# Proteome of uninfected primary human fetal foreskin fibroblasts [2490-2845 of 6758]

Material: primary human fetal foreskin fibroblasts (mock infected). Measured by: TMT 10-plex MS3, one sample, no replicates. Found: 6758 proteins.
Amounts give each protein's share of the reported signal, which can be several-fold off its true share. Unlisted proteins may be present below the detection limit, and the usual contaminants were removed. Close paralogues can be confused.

ACTL6A (Actin-like protein 6A): 100 ppm; TATDN1 (Deoxyribonuclease TATDN1): 100 ppm; USP53 (Ubiquitin carboxyl-terminal hydrolase 53): 100 ppm; IL6ST (Interleukin-6 receptor subunit beta): 100 ppm; LAS1L (Ribosomal biogenesis protein LAS1L): 100 ppm; SLAIN2 (SLAIN motif-containing protein 2): 100 ppm; PFDN6 (Prefoldin subunit 6): 100 ppm; MRPL20 (Large ribosomal subunit protein bL20m): 100 ppm; ETFDH (Electron transfer flavoprotein-ubiquinone oxidoreductase, mitochondrial): 99 ppm; CMTR1 (Cap-specific mRNA (nucleoside-2'-O-)-methyltransferase 1): 99 ppm; ABHD10 (Palmitoyl-protein thioesterase ABHD10, mitochondrial): 99 ppm; MRPL44 (Large ribosomal subunit protein mL44): 99 ppm.
UPP1 (Uridine phosphorylase 1): 99 ppm; LRRC8D (Volume-regulated anion channel subunit LRRC8D): 99 ppm; PRKACB (cAMP-dependent protein kinase catalytic subunit beta): 99 ppm; INTS7 (Integrator complex subunit 7): 99 ppm; CNOT10 (CCR4-NOT transcription complex subunit 10): 99 ppm; DHX33 (ATP-dependent RNA helicase DHX33): 99 ppm; PHLDA1 (Pleckstrin homology-like domain family A member 1): 99 ppm; FZD6 (Frizzled-6): 99 ppm; SNX27 (Sorting nexin-27): 99 ppm; SSBP1 (Single-stranded DNA-binding protein, mitochondrial): 99 ppm; TSR1 (Pre-rRNA-processing protein TSR1 homolog): 99 ppm; TNRC6B (Trinucleotide repeat-containing gene 6B protein): 99 ppm.
OTUD4 (OTU domain-containing protein 4): 99 ppm; FECH (Ferrochelatase, mitochondrial): 99 ppm; CYC1 (Cytochrome c1, heme protein, mitochondrial): 99 ppm; NAPA (Alpha-soluble NSF attachment protein): 99 ppm; PPIL4 (Peptidyl-prolyl cis-trans isomerase-like 4): 99 ppm; LIMCH1 (LIM and calponin homology domains-containing protein 1): 99 ppm; LZIC (Protein LZIC): 98 ppm; ACP2 (Lysosomal acid phosphatase): 98 ppm; INTS3 (Integrator complex subunit 3): 98 ppm; HABP4 (Intracellular hyaluronan-binding protein 4): 98 ppm; L1CAM (Neural cell adhesion molecule L1): 98 ppm; TBL3 (Transducin beta-like protein 3): 98 ppm.
WDR5 (WD repeat-containing protein 5): 98 ppm; RPF2 (Ribosome production factor 2 homolog): 98 ppm; LRRC8A (Volume-regulated anion channel subunit LRRC8A): 98 ppm; APRT (Adenine phosphoribosyltransferase): 98 ppm; HSD17B10 (3-hydroxyacyl-CoA dehydrogenase type-2): 98 ppm; RAB3C (Ras-related protein Rab-3C): 98 ppm; UBE2R2 (Ubiquitin-conjugating enzyme E2 R2): 98 ppm; HMOX1 (Heme oxygenase 1): 98 ppm; INPP5A (Inositol polyphosphate-5-phosphatase A): 98 ppm; IKBKG (NF-kappa-B essential modulator): 98 ppm; ARHGEF12 (Rho guanine nucleotide exchange factor 12): 98 ppm; GTF3C5 (General transcription factor 3C polypeptide 5): 98 ppm.
SLIRP (SRA stem-loop-interacting RNA-binding protein, mitochondrial): 98 ppm; SGTA (Small glutamine-rich tetratricopeptide repeat-containing protein alpha): 98 ppm; BCAS2 (Pre-mRNA-splicing factor SPF27): 98 ppm; GPKOW (G-patch domain and KOW motifs-containing protein): 98 ppm; PRRC2B (Protein PRRC2B): 98 ppm; RAB15 (Ras-related protein Rab-15): 98 ppm; RNF214 (RING finger protein 214): 98 ppm; DHRS7 (Dehydrogenase/reductase SDR family member 7): 97 ppm; NAXD (ATP-dependent (S)-NAD(P)H-hydrate dehydratase): 97 ppm; CBX5 (Chromobox protein homolog 5): 97 ppm; INTS4 (Integrator complex subunit 4): 97 ppm; PXN (Paxillin): 97 ppm.
CPT2 (Carnitine O-palmitoyltransferase 2, mitochondrial): 97 ppm; LAMA1 (Laminin subunit alpha-1): 97 ppm; SCO1 (Protein SCO1 homolog, mitochondrial): 97 ppm; MRPL11 (Large ribosomal subunit protein uL11m): 97 ppm; TIMP1 (Metalloproteinase inhibitor 1): 97 ppm; SQSTM1 (Sequestosome-1): 97 ppm; SNX4 (Sorting nexin-4): 97 ppm; ABHD16A (Phosphatidylserine lipase ABHD16A): 97 ppm; STRN4 (Striatin-4): 97 ppm; TBC1D10B (TBC1 domain family member 10B): 97 ppm; ARF6 (ADP-ribosylation factor 6): 97 ppm; CPSF2 (Cleavage and polyadenylation specificity factor subunit 2): 97 ppm.
PARP14 (Protein mono-ADP-ribosyltransferase PARP14): 97 ppm; GOLPH3 (Golgi phosphoprotein 3): 97 ppm; SMARCAD1 (SWI/SNF-related matrix-associated actin-dependent regulator of chromatin subfamily A containing DEAD/H box 1): 97 ppm; ARMC6 (Armadillo repeat-containing protein 6): 97 ppm; RPS14 (Small ribosomal subunit protein uS11): 97 ppm; CBX1 (Chromobox protein homolog 1): 97 ppm; LLGL1 (Lethal(2) giant larvae protein homolog 1): 97 ppm; FAM50A (Protein FAM50A): 97 ppm; UBA3 (NEDD8-activating enzyme E1 catalytic subunit): 97 ppm; SBNO1 (Protein strawberry notch homolog 1): 96 ppm; PSD3 (PH and SEC7 domain-containing protein 3): 96 ppm; ADIRF (Adipogenesis regulatory factor): 96 ppm.
NUDT9 (ADP-ribose pyrophosphatase, mitochondrial): 96 ppm; ACOX3 (Peroxisomal acyl-coenzyme A oxidase 3): 96 ppm; SEC62 (Translocation protein SEC62): 96 ppm; CAMSAP1 (Calmodulin-regulated spectrin-associated protein 1): 96 ppm; MVD (Diphosphomevalonate decarboxylase): 96 ppm; TRPV2 (Transient receptor potential cation channel subfamily V member 2): 96 ppm; OCRL (Inositol polyphosphate 5-phosphatase OCRL): 96 ppm; PDP1 ([Pyruvate dehydrogenase [acetyl-transferring]]-phosphatase 1, mitochondrial): 96 ppm; WDFY1 (WD repeat and FYVE domain-containing protein 1): 96 ppm; FAHD2B (Oxaloacetate tautomerase FAHD2B, mitochondrial): 96 ppm; TPP1 (Tripeptidyl-peptidase 1): 96 ppm; MAP7D3 (MAP7 domain-containing protein 3): 96 ppm.
RB1CC1 (RB1-inducible coiled-coil protein 1): 96 ppm; RAB23 (Ras-related protein Rab-23): 96 ppm; COBLL1 (Cordon-bleu protein-like 1): 95 ppm; TRAPPC12 (Trafficking protein particle complex subunit 12): 95 ppm; NDUFAF2 (NADH dehydrogenase [ubiquinone] 1 alpha subcomplex assembly factor 2): 95 ppm; TIMP3 (Metalloproteinase inhibitor 3): 95 ppm; DUSP12 (Dual specificity protein phosphatase 12): 95 ppm; DNAJB12 (DnaJ homolog subfamily B member 12): 95 ppm; PATL1 (Protein PAT1 homolog 1): 95 ppm; BAIAP2 (BAR/IMD domain-containing adapter protein 2): 95 ppm; EIF6 (Eukaryotic translation initiation factor 6): 95 ppm; PTTG1IP (Pituitary tumor-transforming gene 1 protein-interacting protein): 95 ppm.
GLUL (Glutamine synthetase): 95 ppm; H1-10 (Histone H1.10): 95 ppm; MYL6B (Myosin light chain 6B): 95 ppm; NT5C2 (Cytosolic purine 5'-nucleotidase): 95 ppm; CFDP1 (Craniofacial development protein 1): 95 ppm; MRPL2 (Large ribosomal subunit protein uL2m): 95 ppm; DFFA (DNA fragmentation factor subunit alpha): 95 ppm; TST (Thiosulfate sulfurtransferase): 95 ppm; KDM5A (Lysine-specific demethylase 5A): 94 ppm; RAB32 (Ras-related protein Rab-32): 94 ppm; VPS25 (Vacuolar protein-sorting-associated protein 25): 94 ppm; TRA2A (Transformer-2 protein homolog alpha): 94 ppm.
RPRD2 (Regulation of nuclear pre-mRNA domain-containing protein 2): 94 ppm; FABP3 (Fatty acid-binding protein, heart): 94 ppm; FUCA2 (Plasma alpha-L-fucosidase): 94 ppm; ARHGEF40 (Rho guanine nucleotide exchange factor 40): 94 ppm; ALDH3A2 (Aldehyde dehydrogenase family 3 member A2): 94 ppm; MRPL51 (Large ribosomal subunit protein mL51): 94 ppm; PI4K2A (Phosphatidylinositol 4-kinase type 2-alpha): 94 ppm; BIN3 (Bridging integrator 3): 94 ppm; NFIC (Nuclear factor 1 C-type): 94 ppm; LEMD2 (LEM domain-containing protein 2): 94 ppm; YTHDC1 (YTH domain-containing protein 1): 94 ppm; SMG1 (Serine/threonine-protein kinase SMG1): 94 ppm.
LBR (Delta(14)-sterol reductase LBR): 94 ppm; SPCS2 (Signal peptidase complex subunit 2): 94 ppm; ARHGEF17 (Rho guanine nucleotide exchange factor 17): 93 ppm; MRPL9 (Large ribosomal subunit protein bL9m): 93 ppm; DRG1 (Developmentally-regulated GTP-binding protein 1): 93 ppm; EIF1B (Eukaryotic translation initiation factor 1b): 93 ppm; CWC15 (Spliceosome-associated protein CWC15 homolog): 93 ppm; NUP37 (Nucleoporin Nup37): 93 ppm; COX4I1 (Cytochrome c oxidase subunit 4 isoform 1, mitochondrial): 93 ppm; MRPL1 (Large ribosomal subunit protein uL1m): 93 ppm; WDR18 (WD repeat-containing protein 18): 93 ppm; CDC23 (Cell division cycle protein 23 homolog): 93 ppm.
NDUFB3 (NADH dehydrogenase [ubiquinone] 1 beta subcomplex subunit 3): 93 ppm; ADPRS (ADP-ribosylhydrolase ARH3): 93 ppm; WDR44 (WD repeat-containing protein 44): 93 ppm; OS9 (Protein OS-9): 93 ppm; ADPGK (ADP-dependent glucokinase): 93 ppm; AIP (AH receptor-interacting protein): 93 ppm; PHF5A (PHD finger-like domain-containing protein 5A): 93 ppm; REPS1 (RalBP1-associated Eps domain-containing protein 1): 92 ppm; MMP2 (72 kDa type IV collagenase): 92 ppm; TAX1BP3 (Tax1-binding protein 3): 92 ppm; PIGK (GPI-anchor transamidase): 92 ppm; PFAS (Phosphoribosylformylglycinamidine synthase): 92 ppm.
PWP1 (Periodic tryptophan protein 1 homolog): 92 ppm; FAHD1 (Oxaloacetate tautomerase FAHD1, mitochondrial): 92 ppm; PDCD6 (Programmed cell death protein 6): 92 ppm; ANGPTL4 (Angiopoietin-related protein 4): 92 ppm; ACSF3 (Malonate--CoA ligase ACSF3, mitochondrial): 92 ppm; NPTN (Neuroplastin): 92 ppm; DIXDC1 (Dixin): 92 ppm; EPB41L1 (Band 4.1-like protein 1): 92 ppm; COLEC12 (Collectin-12): 92 ppm; CTIF (CBP80/20-dependent translation initiation factor): 92 ppm; MED1 (Mediator of RNA polymerase II transcription subunit 1): 92 ppm; ODR4 (Protein odr-4 homolog): 92 ppm.
CYP20A1 (Cytochrome P450 20A1): 91 ppm; SMG8 (Nonsense-mediated mRNA decay factor SMG8): 91 ppm; ERI3 (ERI1 exoribonuclease 3): 91 ppm; MRPS11 (Small ribosomal subunit protein uS11m): 91 ppm; SPCS3 (Signal peptidase complex subunit 3): 91 ppm; ANAPC7 (Anaphase-promoting complex subunit 7): 91 ppm; LPXN (Leupaxin): 91 ppm; PTGES3 (Prostaglandin E synthase 3): 91 ppm; ZC3H4 (Zinc finger CCCH domain-containing protein 4): 91 ppm; SUMO1 (Small ubiquitin-related modifier 1): 91 ppm; RLIG1 (RNA ligase 1): 91 ppm; TTC19 (Tetratricopeptide repeat protein 19, mitochondrial): 91 ppm.
SRSF3 (Serine/arginine-rich splicing factor 3): 91 ppm; TRIM56 (E3 ubiquitin-protein ligase TRIM56): 91 ppm; TRUB1 (Pseudouridylate synthase TRUB1): 91 ppm; LGALS8 (Galectin-8): 91 ppm; COX6B1 (Cytochrome c oxidase subunit 6B1): 91 ppm; EMC3 (ER membrane protein complex subunit 3): 91 ppm; WFS1 (Wolframin): 91 ppm; VAC14 (Protein VAC14 homolog): 90 ppm; DDAH2 (Putative hydrolase DDAH2): 90 ppm; GOLGA1 (Golgin subfamily A member 1): 90 ppm; PFN2 (Profilin-2): 90 ppm; STK39 (STE20/SPS1-related proline-alanine-rich protein kinase): 90 ppm.
PLAT (Tissue-type plasminogen activator): 90 ppm; PSPH (Phosphoserine phosphatase): 90 ppm; CHMP2A (Charged multivesicular body protein 2a): 90 ppm; NCBP1 (Nuclear cap-binding protein subunit 1): 90 ppm; IMP3 (U3 small nucleolar ribonucleoprotein protein IMP3): 90 ppm; TMOD2 (Tropomodulin-2): 90 ppm; SEH1L (Nucleoporin SEH1): 90 ppm; SYAP1 (Synapse-associated protein 1): 90 ppm; PPP6C (Serine/threonine-protein phosphatase 6 catalytic subunit): 90 ppm; USP39 (Ubiquitin carboxyl-terminal hydrolase 39): 90 ppm; DIP2B (Disco-interacting protein 2 homolog B): 90 ppm; MAPRE2 (Microtubule-associated protein RP/EB family member 2): 90 ppm.
SRBD1 (S1 RNA-binding domain-containing protein 1): 90 ppm; NCBP2 (Nuclear cap-binding protein subunit 2): 90 ppm; PHAX (Phosphorylated adapter RNA export protein): 90 ppm; WDR33 (pre-mRNA 3' end processing protein WDR33): 90 ppm; SFSWAP (Splicing factor, suppressor of white-apricot homolog): 89 ppm; GIT1 (ARF GTPase-activating protein GIT1): 89 ppm; ST7 (Suppressor of tumorigenicity 7 protein): 89 ppm; CCDC124 (Coiled-coil domain-containing protein 124): 89 ppm; PAF1 (RNA polymerase II-associated factor 1 homolog): 89 ppm; RFC2 (Replication factor C subunit 2): 89 ppm; NELFE (Negative elongation factor E): 89 ppm; IDUA (Alpha-L-iduronidase): 89 ppm.
SCAF4 (SR-related and CTD-associated factor 4): 89 ppm; USP48 (Ubiquitin carboxyl-terminal hydrolase 48): 89 ppm; ARFIP2 (Arfaptin-2): 89 ppm; CASK (Peripheral plasma membrane protein CASK): 89 ppm; KIAA1217 (Sickle tail protein homolog): 89 ppm; VRK1 (Serine/threonine-protein kinase VRK1): 89 ppm; STOM (Stomatin): 89 ppm; PMM2 (Phosphomannomutase 2): 89 ppm; BUD31 (Protein BUD31 homolog): 89 ppm; ST13 (Hsc70-interacting protein): 89 ppm; CLCC1 (Chloride channel CLIC-like protein 1): 89 ppm; MRPL48 (Large ribosomal subunit protein mL48): 89 ppm.
TES (Testin): 89 ppm; ZNF512B (Zinc finger protein 512B): 89 ppm; MRPL30 (Large ribosomal subunit protein uL30m): 89 ppm; LRBA (Lipopolysaccharide-responsive and beige-like anchor protein): 88 ppm; INTS6 (Integrator complex subunit 6): 88 ppm; RBM5 (RNA-binding protein 5): 88 ppm; MRPL10 (Large ribosomal subunit protein uL10m): 88 ppm; ARMCX2 (Armadillo repeat-containing X-linked protein 2): 88 ppm; CRYBG1 (Beta/gamma crystallin domain-containing protein 1): 88 ppm; TOR4A (Torsin-4A): 88 ppm; GTF2E1 (General transcription factor IIE subunit 1): 88 ppm; VCPIP1 (Deubiquitinating protein VCPIP1): 88 ppm.
SNF8 (Vacuolar-sorting protein SNF8): 88 ppm; GNL1 (Guanine nucleotide-binding protein-like 1): 88 ppm; GRSF1 (G-rich sequence factor 1): 88 ppm; WDR70 (WD repeat-containing protein 70): 88 ppm; DOCK1 (Dedicator of cytokinesis protein 1): 88 ppm; LSM6 (U6 snRNA-associated Sm-like protein LSm6): 88 ppm; MARK1 (Serine/threonine-protein kinase MARK1): 88 ppm; AGFG1 (Arf-GAP domain and FG repeat-containing protein 1): 88 ppm; RALB (Ras-related protein Ral-B): 88 ppm; BLTP3B (Bridge-like lipid transfer protein family member 3B): 88 ppm; ACTR1B (Beta-centractin): 88 ppm; CSNK1G3 (Casein kinase I isoform gamma-3): 88 ppm.
COX5B (Cytochrome c oxidase subunit 5B, mitochondrial): 87 ppm; DCXR (L-xylulose reductase): 87 ppm; S100A11 (Protein S100-A11): 87 ppm; TMOD1 (Tropomodulin-1): 87 ppm; SMAD2 (Mothers against decapentaplegic homolog 2): 87 ppm; RHOJ (Rho-related GTP-binding protein RhoJ): 87 ppm; CKAP2 (Cytoskeleton-associated protein 2): 87 ppm; MAK16 (Protein MAK16 homolog): 87 ppm; FAM98B (Protein FAM98B): 87 ppm; DENND10 (DENN domain-containing protein 10): 87 ppm; RAB12 (Ras-related protein Rab-12): 87 ppm; METTL3 (N(6)-adenosine-methyltransferase catalytic subunit METTL3): 87 ppm.
CDK1 (Cyclin-dependent kinase 1): 87 ppm; STUB1 (E3 ubiquitin-protein ligase CHIP): 87 ppm; ENY2 (Transcription and mRNA export factor ENY2): 87 ppm; GALNT5 (Polypeptide N-acetylgalactosaminyltransferase 5): 87 ppm; EIF2D (Eukaryotic translation initiation factor 2D): 87 ppm; THSD4 (Thrombospondin type-1 domain-containing protein 4): 87 ppm; MCAM (Cell surface glycoprotein MUC18): 87 ppm; CRK (Adapter molecule crk): 87 ppm; RFC1 (Replication factor C subunit 1): 87 ppm; PTGES2 (Prostaglandin E synthase 2): 87 ppm; TSFM (Elongation factor Ts, mitochondrial): 87 ppm; MAP2K3 (Dual specificity mitogen-activated protein kinase kinase 3): 87 ppm.
VPS13A (Intermembrane lipid transfer protein VPS13A): 87 ppm; WDR47 (WD repeat-containing protein 47): 87 ppm; NT5DC2 (5'-nucleotidase domain-containing protein 2): 86 ppm; NEK6 (Serine/threonine-protein kinase Nek6): 86 ppm; SMNDC1 (Survival of motor neuron-related-splicing factor 30): 86 ppm; RAB21 (Ras-related protein Rab-21): 86 ppm; DCBLD2 (Discoidin, CUB and LCCL domain-containing protein 2): 86 ppm; RFC5 (Replication factor C subunit 5): 86 ppm; CASP7 (Caspase-7): 86 ppm; SPTLC2 (Serine palmitoyltransferase 2): 86 ppm; SPG7 (Mitochondrial inner membrane m-AAA protease component paraplegin): 86 ppm; NAA16 (N-alpha-acetyltransferase 16, NatA auxiliary subunit): 86 ppm.
CBX3 (Chromobox protein homolog 3): 86 ppm; STAG1 (Cohesin subunit SA-1): 86 ppm; BCL2L2 (Bcl-2-like protein 2): 86 ppm; MAN1A2 (Mannosyl-oligosaccharide 1,2-alpha-mannosidase IB): 86 ppm; MAPK14 (Mitogen-activated protein kinase 14): 86 ppm; BGN (Biglycan): 86 ppm; HSPBP1 (Hsp70-binding protein 1): 86 ppm; ZRANB2 (Zinc finger Ran-binding domain-containing protein 2): 86 ppm; CBFB (Core-binding factor subunit beta): 86 ppm; GABPA (GA-binding protein alpha chain): 86 ppm; FRYL (Protein furry homolog-like): 86 ppm; RABGEF1 (Rab5 GDP/GTP exchange factor): 86 ppm.
FKBP2 (Peptidyl-prolyl cis-trans isomerase FKBP2): 86 ppm; PTGFRN (Prostaglandin F2 receptor negative regulator): 86 ppm; ABI1 (Abl interactor 1): 86 ppm; TXNRD2 (Thioredoxin reductase 2, mitochondrial): 86 ppm; PELP1 (Proline-, glutamic acid- and leucine-rich protein 1): 85 ppm; GOLM1 (Golgi membrane protein 1): 85 ppm; TMEM165 (Putative divalent cation/proton antiporter TMEM165): 85 ppm; MKRN2 (E3 ubiquitin-protein ligase makorin-2): 85 ppm; HMMR (Hyaluronan mediated motility receptor): 85 ppm; ANTXR1 (Anthrax toxin receptor 1): 85 ppm; TAX1BP1 (Tax1-binding protein 1): 85 ppm; PPFIA1 (Liprin-alpha-1): 85 ppm.
NAP1L4 (Nucleosome assembly protein 1-like 4): 85 ppm; NDUFA4 (Cytochrome c oxidase subunit NDUFA4): 85 ppm; ARL6IP5 (PRA1 family protein 3): 85 ppm; MRPS10 (Small ribosomal subunit protein uS10m): 85 ppm; HNRNPH2 (Heterogeneous nuclear ribonucleoprotein H2): 85 ppm; ADAM10 (Disintegrin and metalloproteinase domain-containing protein 10): 85 ppm; TDRD7 (Tudor domain-containing protein 7): 85 ppm; KDSR (3-ketodihydrosphingosine reductase): 85 ppm; NOL7 (U3 small nucleolar RNA-associated protein NOL7): 85 ppm; MDC1 (Mediator of DNA damage checkpoint protein 1): 85 ppm; PLXND1 (Plexin-D1): 85 ppm; SMS (Spermine synthase): 85 ppm.
COX6C (Cytochrome c oxidase subunit 6C): 85 ppm; FADS1 (Acyl-CoA (8-3)-desaturase): 85 ppm; PRC1 (Protein regulator of cytokinesis 1): 85 ppm; TRAPPC6B (Trafficking protein particle complex subunit 6B): 84 ppm; POLR1G (DNA-directed RNA polymerase I subunit RPA34): 84 ppm; EARS2 (Nondiscriminating glutamyl-tRNA synthetase EARS2, mitochondrial): 84 ppm; RBM15B (Putative RNA-binding protein 15B): 84 ppm; CASP4 (Caspase-4): 84 ppm; MICAL1 ([F-actin]-monooxygenase MICAL1): 84 ppm; SLC44A2 (Choline transporter-like protein 2): 84 ppm; NIP7 (60S ribosome subunit biogenesis protein NIP7 homolog): 84 ppm; AKT2 (RAC-beta serine/threonine-protein kinase): 84 ppm.
UBE2M (NEDD8-conjugating enzyme Ubc12): 84 ppm; HSPA14 (Heat shock 70 kDa protein 14): 84 ppm; UBE2K (Ubiquitin-conjugating enzyme E2 K): 84 ppm; ARHGEF7 (Rho guanine nucleotide exchange factor 7): 84 ppm; RPS27 (Small ribosomal subunit protein eS27): 84 ppm; PRTFDC1 (Phosphoribosyltransferase domain-containing protein 1): 84 ppm; PPP2CB (Serine/threonine-protein phosphatase 2A catalytic subunit beta isoform): 84 ppm; NECTIN2 (Nectin-2): 84 ppm; HSPA13 (Heat shock 70 kDa protein 13): 84 ppm; CPT1A (Carnitine O-palmitoyltransferase 1, liver isoform): 84 ppm; PCNT (Pericentrin): 84 ppm; FTL (Ferritin light chain): 84 ppm.
CD47 (Leukocyte surface antigen CD47): 84 ppm; STK38 (Serine/threonine-protein kinase 38): 84 ppm; AASS (Alpha-aminoadipic semialdehyde synthase, mitochondrial): 83 ppm; PPIL1 (Peptidyl-prolyl cis-trans isomerase-like 1): 83 ppm; C1R (Complement C1r subcomponent): 83 ppm; TRMT61A (tRNA (adenine(58)-N(1))-methyltransferase catalytic subunit TRMT61A): 83 ppm; SP1 (Transcription factor Sp1): 83 ppm; GPHN (Gephyrin): 83 ppm.